**RT1-Da (Histocompatibility 2, class II antigen E alpha) in Rattus norvegicus**

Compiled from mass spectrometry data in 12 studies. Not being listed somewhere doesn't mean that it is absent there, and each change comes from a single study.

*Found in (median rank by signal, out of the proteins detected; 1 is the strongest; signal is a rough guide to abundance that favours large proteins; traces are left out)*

intestinal fluid — rank 230 of 480 (1 study)
bronchoalveolar lavage fluid — rank 750 of 1100 (1 study)
biotube graft — rank 1100 of 1600 (1 study)
kidney — rank 2300 of 7300 (3 studies, 1500 to 2900)
skeletal muscle — rank 1800 of 3400 (1 study)
lung — rank 3200 of 7600 (2 studies, 1500 to 4900)
prostate — rank 2400 of 3900 (1 study)
kidney tubules — rank 3000 of 5900 (1 study)
glomerulus — rank 3200 of 6200 (1 study)
liver — rank 3800 of 5900 (2 studies, 3200 to 4400)
left ventricle — rank 3700 of 5400 (1 study)

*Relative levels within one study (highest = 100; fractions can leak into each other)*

lung 100, skeletal muscle 78, kidney 38
microvascular fragment spheroids 100, angiotumoroids 14

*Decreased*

angiotumoroid (tumor cells plus microvascular fragments) vs microvascular fragment spheroid [angiotumoroids of primary rat breast tumor cells co-cultured with adipose-derived microvascular fragments in low-attachment culture vs spheroids of rat adipose-derived microvascular fragments grown in low-attachment culture]: 7.1x (n=4)

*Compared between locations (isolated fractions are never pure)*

lung vs kidney [Rattus norvegicus]: 2.5x higher (n=4)
leg muscle vs kidney [Rattus norvegicus]: 2.2x higher (n=4)